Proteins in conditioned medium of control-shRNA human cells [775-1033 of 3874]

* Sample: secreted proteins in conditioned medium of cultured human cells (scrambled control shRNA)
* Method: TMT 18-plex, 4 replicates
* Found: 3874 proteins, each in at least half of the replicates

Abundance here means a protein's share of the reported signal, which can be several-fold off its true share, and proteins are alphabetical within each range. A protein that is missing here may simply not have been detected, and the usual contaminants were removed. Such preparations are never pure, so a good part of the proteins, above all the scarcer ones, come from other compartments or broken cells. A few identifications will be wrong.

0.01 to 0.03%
Gene,Name
AARS1,"Alanine--tRNA ligase, cytoplasmic"
ABCE1,ATP-binding cassette sub-family E member 1
ABHD14B,Putative protein-lysine deacylase ABHD14B
ACO1,Cytoplasmic aconitate hydratase
ADAMTS1,A disintegrin and metalloproteinase with thrombospondin motifs 1
AGO2,Protein argonaute-2
AIFM1,"Apoptosis-inducing factor 1, mitochondrial"
AKR1A1,Aldo-keto reductase family 1 member A1
ALAD,Delta-aminolevulinic acid dehydratase
ALDH7A1,Alpha-aminoadipic semialdehyde dehydrogenase
AMIGO2,Amphoterin-induced protein 2
AP1M1,AP-1 complex subunit mu-1
API5,Apoptosis inhibitor 5
APMAP,Adipocyte plasma membrane-associated protein
ARF4,ADP-ribosylation factor 4
ARHGAP1,Rho GTPase-activating protein 1
ARPC3,Actin-related protein 2/3 complex subunit 3
ATP1A3,Sodium/potassium-transporting ATPase subunit alpha-3
ATP6V1A,V-type proton ATPase catalytic subunit A
ATP6V1C1,V-type proton ATPase subunit C 1
BANF1,Barrier-to-autointegration factor
BCAM,Basal cell adhesion molecule
BCAP31,B-cell receptor-associated protein 31
BCAT1,"Branched-chain-amino-acid aminotransferase, cytosolic"
BOLA2,BolA-like protein 2
BSG,Basigin
BTD,Biotinidase
BUB3,Mitotic checkpoint protein BUB3
C4A,Complement C4-A
CA13,Carbonic anhydrase 13
CANT1,Soluble calcium-activated nucleotidase 1
CAPRIN1,Caprin-1
CAVIN1,Caveolae-associated protein 1
CBFB,Core-binding factor subunit beta
CBX3,Chromobox protein homolog 3
CBX5,Chromobox protein homolog 5
CCN3,CCN family member 3
CDK1,Cyclin-dependent kinase 1
CDV3,Protein CDV3 homolog
CHMP4B,Charged multivesicular body protein 4b
CLEC16A,Protein CLEC16A
CMPK1,UMP-CMP kinase
CNBP,CCHC-type zinc finger nucleic acid binding protein
CNN3,Calponin-3
COL4A2,Collagen alpha-2(IV) chain
COL5A1,Collagen alpha-1(V) chain
COL6A2,Collagen alpha-2(VI) chain
COPE,Coatomer subunit epsilon
CORO1A,Coronin-1A
CPD,Carboxypeptidase D
CPE,Carboxypeptidase E
CPOX,"Oxygen-dependent coproporphyrinogen-III oxidase, mitochondrial"
CRK,Adapter molecule crk
CSPG4,Chondroitin sulfate proteoglycan 4
CSTF1,Cleavage stimulation factor subunit 1
CSTF3,Cleavage stimulation factor subunit 3
CTBS,Di-N-acetylchitobiase
CTH,Cystathionine gamma-lyase
CTSS,Cathepsin S
CUL2,Cullin-2
CUL4B,Cullin-4B
CUTA,Protein CutA
CYCS,Cytochrome c
CZIB,CXXC motif containing zinc binding protein
DAP,Death-associated protein 1
DDX17,Probable ATP-dependent RNA helicase DDX17
DDX21,Nucleolar RNA helicase 2
DDX5,Probable ATP-dependent RNA helicase DDX5
DENR,Density-regulated protein
DIAPH1,Protein diaphanous homolog 1
DNM1,Dynamin-1
DNM3,Dynamin-3
DNMT1,DNA (cytosine-5)-methyltransferase 1
DPP9,Dipeptidyl peptidase 9
EDF1,Endothelial differentiation-related factor 1
EFEMP1,EGF-containing fibulin-like extracellular matrix protein 1
EFHD2,EF-hand domain-containing protein D2
EFTUD2,116 kDa U5 small nuclear ribonucleoprotein component
EIF2A,Eukaryotic translation initiation factor 2A
EIF2B1,Translation initiation factor eIF2B subunit alpha
EIF2S2,Eukaryotic translation initiation factor 2 subunit 2
EIF3D,Eukaryotic translation initiation factor 3 subunit D
EIF3F,Eukaryotic translation initiation factor 3 subunit F
EIF3H,Eukaryotic translation initiation factor 3 subunit H
EIF3I,Eukaryotic translation initiation factor 3 subunit I
EIF3J,Eukaryotic translation initiation factor 3 subunit J
EIF4H,Eukaryotic translation initiation factor 4H
ELOC,Elongin-C
EPHA2,Ephrin type-A receptor 2
EPS8L2,Epidermal growth factor receptor kinase substrate 8-like protein 2
ERAP1,Endoplasmic reticulum aminopeptidase 1
ERP29,Endoplasmic reticulum resident protein 29
ERP44,Endoplasmic reticulum resident protein 44
EXT2,Exostosin-2
FAM3C,Protein FAM3C
FAM50A,Protein FAM50A
FHL1,Four and a half LIM domains protein 1
FUCA1,Tissue alpha-L-fucosidase
FXR1,RNA-binding protein FXR1
GALNT2,Polypeptide N-acetylgalactosaminyltransferase 2
GAS6,Growth arrest-specific protein 6
GBP1,Guanylate-binding protein 1
GLUD1,"Glutamate dehydrogenase 1, mitochondrial"
GMPS,GMP synthase [glutamine-hydrolyzing]
GOLM1,Golgi membrane protein 1
GSPT2,Eukaryotic peptide chain release factor GTP-binding subunit ERF3B
HACD3,Very-long-chain (3R)-3-hydroxyacyl-CoA dehydratase 3
HADH,"Hydroxyacyl-coenzyme A dehydrogenase, mitochondrial"
HDLBP,Vigilin
HEBP1,Heme-binding protein 1
HGS,Hepatocyte growth factor-regulated tyrosine kinase substrate
HINT1,Adenosine 5'-monophosphoramidase HINT1
HK2,Hexokinase-2
HMGB2,High mobility group protein B2
HNRNPDL,Heterogeneous nuclear ribonucleoprotein D-like
HNRNPM,Heterogeneous nuclear ribonucleoprotein M
IARS2,"Isoleucine--tRNA ligase, mitochondrial"
IDE,Insulin-degrading enzyme
IDI1,Isopentenyl-diphosphate Delta-isomerase 1
IL6ST,Interleukin-6 receptor subunit beta
ISOC1,Isochorismatase domain-containing protein 1
ITGA2,Integrin alpha-2
ITGA3,Integrin alpha-3
KHDRBS1,"KH domain-containing, RNA-binding, signal transduction-associated protein 1"
KHSRP,Far upstream element-binding protein 2
KPNA3,Importin subunit alpha-4
KPNA4,Importin subunit alpha-3
KYAT3,Kynurenine--oxoglutarate transaminase 3
LAMP1,Lysosome-associated membrane glycoprotein 1
LIMA1,LIM domain and actin-binding protein 1
LIPA,Lysosomal acid lipase/cholesteryl ester hydrolase
LMAN2,Vesicular integral-membrane protein VIP36
LMO7,LIM domain only protein 7
LTBP1,Latent-transforming growth factor beta-binding protein 1
LYPLA2,Acyl-protein thioesterase 2
MAPK1,Mitogen-activated protein kinase 1
MAPK14,Mitogen-activated protein kinase 14
MAT2B,Methionine adenosyltransferase 2 subunit beta
MATR3,Matrin-3
MCTS1,Malignant T-cell-amplified sequence 1
MDK,Midkine
ME1,NADP-dependent malic enzyme
MET,Hepatocyte growth factor receptor
MGAT2,"Alpha-1,6-mannosyl-glycoprotein 2-beta-N-acetylglucosaminyltransferase"
MICA,MHC class I polypeptide-related sequence A
MKI67,Proliferation marker protein Ki-67
NAGK,N-acetyl-D-glucosamine kinase
NCKAP1,Nck-associated protein 1
NHERF1,Na(+)/H(+) exchange regulatory cofactor NHE-RF1
NIPSNAP3A,Protein NipSnap homolog 3A
NLN,"Neurolysin, mitochondrial"
NSFL1C,NSFL1 cofactor p47
NT5DC1,5'-nucleotidase domain-containing protein 1
NT5E,5'-nucleotidase
NUDT1,Oxidized purine nucleoside triphosphate hydrolase
NUDT21,Cleavage and polyadenylation specificity factor subunit 5
NUMA1,Nuclear mitotic apparatus protein 1
NUP37,Nucleoporin Nup37
OTUB1,Ubiquitin thioesterase OTUB1
PACSIN2,Protein kinase C and casein kinase substrate in neurons protein 2
PAK1,Serine/threonine-protein kinase PAK 1
PCBP3,Poly(rC)-binding protein 3
PDCD5,Programmed cell death protein 5
PDIA4,Protein disulfide-isomerase A4
PDLIM7,PDZ and LIM domain protein 7
PGP,Glycerol-3-phosphate phosphatase
PKLR,Pyruvate kinase PKLR
PLCB3,"1-phosphatidylinositol 4,5-bisphosphate phosphodiesterase beta-3"
PLPBP,Pyridoxal phosphate homeostasis protein
PLRG1,Pleiotropic regulator 1
PPA2,"Inorganic pyrophosphatase 2, mitochondrial"
PPAT,Amidophosphoribosyltransferase
PPIC,Peptidyl-prolyl cis-trans isomerase C
PPIE,Peptidyl-prolyl cis-trans isomerase E
PPME1,Protein phosphatase methylesterase 1
PPP1R12A,Protein phosphatase 1 regulatory subunit 12A
PPP3CA,Protein phosphatase 3 catalytic subunit alpha
PRKACB,cAMP-dependent protein kinase catalytic subunit beta
PSMB8,Proteasome subunit beta type-8
PSMB9,Proteasome subunit beta type-9
PSMC5,26S proteasome regulatory subunit 8
PSMD13,26S proteasome non-ATPase regulatory subunit 13
PSMD5,26S proteasome non-ATPase regulatory subunit 5
PSMD7,26S proteasome non-ATPase regulatory subunit 7
PSMD8,26S proteasome non-ATPase regulatory subunit 8
PSMF1,Proteasome inhibitor PI31 subunit
PSMG3,Proteasome assembly chaperone 3
PTER,N-acetyltaurine hydrolase
PTPRK,Receptor-type tyrosine-protein phosphatase kappa
QARS1,Glutamine--tRNA ligase
RAB13,Ras-related protein Rab-13
RAB5A,Ras-related protein Rab-5A
RAB5B,Ras-related protein Rab-5B
RAB5C,Ras-related protein Rab-5C
RAC2,Ras-related C3 botulinum toxin substrate 2
RBBP9,Serine hydrolase RBBP9
RGS10,Regulator of G-protein signaling 10
RO60,RNA-binding protein RO60
ROCK2,Rho-associated protein kinase 2
RPL12,Large ribosomal subunit protein uL11
RPL17,Large ribosomal subunit protein uL22
RPL21,Large ribosomal subunit protein eL21
RPL23,Large ribosomal subunit protein uL14
RPL27,Large ribosomal subunit protein eL27
RPL28,Large ribosomal subunit protein eL28
RPL30,Large ribosomal subunit protein eL30
RPL37,Large ribosomal subunit protein eL37
RPS10,Small ribosomal subunit protein eS10
RPS11,Small ribosomal subunit protein uS17
RPS15A,Small ribosomal subunit protein uS8
RPS17,Small ribosomal subunit protein eS17
RPS19,Small ribosomal subunit protein eS19
RPS20,Small ribosomal subunit protein uS10
RPS24,Small ribosomal subunit protein eS24
RPS25,Small ribosomal subunit protein eS25
RPS5,Small ribosomal subunit protein uS7
RPS6,Small ribosomal subunit protein eS6
RUVBL2,RuvB-like 2
SAE1,SUMO-activating enzyme subunit 1
SCRN1,Secernin-1
SEC23B,Protein transport protein Sec23B
SEPTIN2,Septin-2
SEPTIN6,Septin-6
SEPTIN9,Septin-9
SET,Protein SET
SF3A1,Splicing factor 3A subunit 1
SF3B1,Splicing factor 3B subunit 1
SH3BGRL,Adapter SH3BGRL
SH3KBP1,SH3 domain-containing kinase-binding protein 1
SHMT2,"Serine hydroxymethyltransferase, mitochondrial"
SLK,STE20-like serine/threonine-protein kinase
SNRPD2,Small nuclear ribonucleoprotein Sm D2
SP100,Nuclear autoantigen Sp-100
SRP9,Signal recognition particle 9 kDa protein
SRPX,Sushi repeat-containing protein SRPX
SRSF1,Serine/arginine-rich splicing factor 1
STAMBP,STAM-binding protein
STC1,Stanniocalcin-1
STRBP,Spermatid perinuclear RNA-binding protein
SUGT1,Protein SGT1 homolog
TFPI,Tissue factor pathway inhibitor
TGFB2,Transforming growth factor beta-2 proprotein
THRAP3,Thyroid hormone receptor-associated protein 3
TMOD3,Tropomodulin-3
TOP1,DNA topoisomerase 1
TRIP10,Cdc42-interacting protein 4
TXNDC12,Thioredoxin domain-containing protein 12
UBA6,Ubiquitin-like modifier-activating enzyme 6
UBE2I,SUMO-conjugating enzyme UBC9
UBE2L3,Ubiquitin-conjugating enzyme E2 L3
UPF1,Regulator of nonsense transcripts 1
UROD,Uroporphyrinogen decarboxylase
USP9X,Ubiquitin carboxyl-terminal hydrolase 9X
VAPA,Vesicle-associated membrane protein-associated protein A
VARS1,Valine--tRNA ligase
VEGFA,"Vascular endothelial growth factor A, long form"
WDR12,Ribosome biogenesis protein WDR12
WDR77,Methylosome protein WDR77
ZPR1,Zinc finger protein ZPR1